Danio rerio Caveolae-associated protein 2a (cavin2a) [F1Q688]

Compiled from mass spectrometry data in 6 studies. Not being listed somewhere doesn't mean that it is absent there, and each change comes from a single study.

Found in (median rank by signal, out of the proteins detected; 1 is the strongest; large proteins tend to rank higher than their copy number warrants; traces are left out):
eye | rank 240 of 2700 (1 study)
atrium | rank 530 of 5300 (1 study)
ventricle | rank 680 of 5000 (1 study)
PAC2 cells | rank 1200 of 6400 (1 study)
embryo | rank 740 of 1500 (1 study)
sperm | rank 1400 of 4700 (1 study)
liver | rank 1500 of 5200 (1 study)

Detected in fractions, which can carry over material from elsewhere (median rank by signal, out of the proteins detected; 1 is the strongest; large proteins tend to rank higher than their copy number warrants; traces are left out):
retina photoreceptors, outer segments | rank 240 of 1000 (1 study)

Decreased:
day 28 (late stationary phase) vs day 4 (early exponential phase) [zebrafish PAC2 embryonic cell line cultured cells]: 2.7× (n=3)